Title: Oryza sativa NAP1;1, Nucleosome assembly protein 1;1 [Q5VND6]

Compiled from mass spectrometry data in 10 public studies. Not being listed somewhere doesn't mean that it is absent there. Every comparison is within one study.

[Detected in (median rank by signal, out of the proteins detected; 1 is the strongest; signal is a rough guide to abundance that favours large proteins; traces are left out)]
• cultured cells: rank 260 of 1900 (1 study)
• seed: rank 520 of 6000 (1 study)
• shoot: rank 640 of 4300 (1 study)
• shoot (Oryza sativa with Rhizoctonia solani): rank 810 of 4300 (1 study)
• leaf: rank 1700 of 6800 (6 studies, 480 to 5800)
• anther: rank 860 of 1700 (1 study)

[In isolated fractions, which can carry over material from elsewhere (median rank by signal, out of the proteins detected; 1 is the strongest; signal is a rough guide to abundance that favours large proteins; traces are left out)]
• mature grain, starch granules: rank 220 of 1200 (1 study)
• shoot, extracellular vesicles (Oryza sativa with Rhizoctonia solani): rank 590 of 3300 (1 study)
• shoot, extracellular vesicles: rank 670 of 3900 (1 study)

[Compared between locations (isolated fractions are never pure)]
• seed vs leaf [Oryza sativa]: 4.5× higher (n=3)